**Coronin 1B-GFP interaction partners in human dermal microvascular endothelial cells (HMEC)**

Human dermal microvascular endothelial cells (HMEC) were made to stably express either GFP-tagged coronin 1B or GFP alone by lentiviral transduction, and the tagged protein was pulled down with GFP-Trap beads. Proteins captured with coronin 1B were compared with those captured with GFP alone. Coronin 1B is an actin-binding protein that shapes branched actin networks at lamellipodia by acting on the Arp2/3 complex and on cofilin. In endothelial cells it is recruited to small actin-driven protrusions at VE-cadherin cell-cell junctions.

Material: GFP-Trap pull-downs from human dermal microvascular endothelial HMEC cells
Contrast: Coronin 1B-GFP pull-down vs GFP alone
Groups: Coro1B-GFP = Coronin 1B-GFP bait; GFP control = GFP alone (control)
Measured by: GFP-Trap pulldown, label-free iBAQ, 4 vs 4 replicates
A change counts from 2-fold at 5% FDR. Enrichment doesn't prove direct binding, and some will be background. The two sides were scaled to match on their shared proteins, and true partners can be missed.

Of 658 proteins tested, 9 were enriched.

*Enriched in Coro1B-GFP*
symbol	description	fold	q
CORO1B	Coronin-1B	320x	0.008
CORO1C	Coronin-1C	130x	0.008
ACTR3	Actin-related protein 3	61x	0.002
DBN1	Drebrin	8x	0.04
ACTB	Actin, cytoplasmic 1	6.9x	0.005

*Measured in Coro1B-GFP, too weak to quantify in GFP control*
symbol	protein	replicates detected
CFL2	Cofilin-2	4/4
ARPC5L	Actin-related protein 2/3 complex subunit 5-like protein	4/4
ARPC4	Actin-related protein 2/3 complex subunit 4	4/4
ARPC1B	Actin-related protein 2/3 complex subunit 1B	4/4

Besides the bait itself, the most enriched proteins form a coherent branched-actin module: the Arp2/3 subunits ACTR3, ARPC4, ARPC1B and ARPC5L, cofilin-2, cytoplasmic actin and the F-actin-binding protein drebrin. Coronin 1C is a close paralog of coronin 1B, so part of its signal may come from shared peptides or from mixed coronin oligomers. Junctional VE-cadherin and catenins are not among the enriched proteins.